Mus musculus Low affinity immunoglobulin epsilon Fc receptor (Fcer2) [P20693]

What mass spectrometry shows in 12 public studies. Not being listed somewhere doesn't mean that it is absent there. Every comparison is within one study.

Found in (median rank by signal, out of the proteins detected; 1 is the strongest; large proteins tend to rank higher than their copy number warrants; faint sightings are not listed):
- activated B cells [no. 560 of 7800 (2 studies, 230 to 880)]
- B cells [no. 560 of 6000 (3 studies, 440 to 1100)]
- spleen B cells [no. 2000 of 5900 (2 studies, 1900 to 2100)]
- spleen [no. 3300 of 8100 (5 studies, 2700 to 5300)]
- peritoneal exudate cells [no. 3200 of 4700 (1 study)]

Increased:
- LPS + IL-4 stimulation vs naive [primary B cells from mouse lymph nodes, activated in culture]: 3.8-fold (n=3)
- rapamycin vs no rapamycin, both with anti-IgM + anti-CD40 + IL-4 [primary B cells from mouse lymph nodes, activated in culture]: 3.8-fold (n=3)
- LPS and IL-4 (24 h) vs naive [CD19+ B cells sorted from lymph nodes of adult C57BL/6 mice]: 3.1-fold (n=3)
- anti-CD40 (40 h) vs naive [B cells purified from lymph nodes of adult C57BL/6 mice]: 2.3-fold (n=3)
- anti-CD40 + IL-4 (40 h) vs naive [B cells purified from lymph nodes of adult C57BL/6 mice]: 4.3-fold (n=3)
- 4 weeks vs 1 week of age [spleen of C57BL/6J mice]: quantified only in 4 weeks (n=10)
- fluvastatin pre-treatment vs none, both LPS + IL-4 in normal medium [splenic B cells from adult C57BL/6J mice]: 1.7-fold (n=4)
- fluvastatin pre-treatment vs none, both LPS + IL-4 in cholesterol-free medium [splenic B cells from adult C57BL/6J mice]: 1.6-fold (n=4)

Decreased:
- activated vs naive [primary B cells from mouse lymph nodes]: 1.6-fold (n=3)
- TLR9 ligand added vs none, in wild-type B cells stimulated with anti-IgM and anti-CD40 [splenic CD23+ B cells from mice, purified and stimulated in vitro]: 14-fold (n=4)
- TLR9 ligand added vs none, in Rock1 knockout B cells stimulated with anti-IgM and anti-CD40 [splenic CD23+ B cells from mice, purified and stimulated in vitro]: 10-fold (n=4)
- anti-IgM (40 h) vs naive [B cells purified from lymph nodes of adult C57BL/6 mice]: 7.9-fold (n=3)
- anti-IgM + anti-CD40 (40 h) vs naive [B cells purified from lymph nodes of adult C57BL/6 mice]: 7.4-fold (n=3)
- anti-IgM + IL-4 (40 h) vs naive [B cells purified from lymph nodes of adult C57BL/6 mice]: 1.8-fold (n=3)